PGRMC1 (Progesterone receptor membrane component 1) in Oryctolagus cuniculus [G1TT75]

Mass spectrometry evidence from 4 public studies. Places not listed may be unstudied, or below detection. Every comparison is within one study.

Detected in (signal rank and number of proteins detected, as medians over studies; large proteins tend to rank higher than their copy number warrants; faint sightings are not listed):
* liver [#320 of 800 (3 studies, 300 to 340)]
* liver (Oryctolagus cuniculus with Rabbit haemorrhagic disease virus) [#440 of 1200 (1 study)]
* heart left ventricle [#1600 of 4300 (1 study)]